# At1g43860, At1g43860 in Arabidopsis thaliana

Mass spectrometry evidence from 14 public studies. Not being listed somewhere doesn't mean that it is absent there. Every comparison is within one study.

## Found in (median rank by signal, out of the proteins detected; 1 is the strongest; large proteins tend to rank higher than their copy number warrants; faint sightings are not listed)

  mature pollen | #1600 of 3700 (1 study)
  root | #3300 of 7600 (3 studies, 2400 to 4600)
  shoot | #3100 of 6100 (2 studies, 2300 to 3800)
  seedling | #3400 of 5800 (5 studies, 2600 to 4300)
  seed | #4100 of 7800 (1 study)
  whole plant | #4000 of 6500 (3 studies, 3000 to 4400)

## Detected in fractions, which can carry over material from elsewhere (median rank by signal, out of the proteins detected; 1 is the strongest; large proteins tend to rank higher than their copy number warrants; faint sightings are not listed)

  cell suspension culture, soluble fraction | #1500 of 6000 (1 study)

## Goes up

  imbibed (48 h) vs after-ripened seeds, monosomal fraction — seeds of Arabidopsis thaliana accession Cvi-0 — 2-fold (n=3)

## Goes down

  carbon starvation vs control with carbon — Arabidopsis thaliana Col-0 plants — 2.1-fold (n=4)
  nitrogen starvation vs control with nitrogen — Arabidopsis thaliana Col-0 plants — 1.8-fold (n=4)
  carbon starvation vs control with carbon, in atg5 knockout — Arabidopsis thaliana plants — 1.6-fold (n=4)
  nitrogen starvation vs control with nitrogen, in atg5 knockout — Arabidopsis thaliana plants — 2.6-fold (n=4); this study has 2 more such comparisons